PA1821 – Probable enoyl-CoA hydratase/isomerase in Pseudomonas aeruginosa

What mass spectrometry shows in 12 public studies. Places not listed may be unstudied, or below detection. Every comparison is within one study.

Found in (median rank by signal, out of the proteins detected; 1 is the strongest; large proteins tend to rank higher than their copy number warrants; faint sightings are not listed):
* cultured cells (Pseudomonas aeruginosa with Pseudomonas phage phiKZ): rank 930 of 3000 (2 studies, 700 to 1200)
* cultured cells: rank 980 of 2800 (9 studies, middle half 860 to 1100)
* cultured cells (Pseudomonas aeruginosa with Pseudomonas phage WCHPA-P1): rank 1500 of 3400 (1 study)
* intracellular in epithelial cells (Pseudomonas aeruginosa with Homo sapiens): rank 1800 of 4200 (1 study)

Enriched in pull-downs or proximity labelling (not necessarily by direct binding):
* DXPS-ABP 1 adduct pull-down vs biotin control, in pull-downs from Pseudomonas aeruginosa PAO1 lysate with immobilized DXPS-ABP 1 adducts: 2-fold (n=3, technical repeats)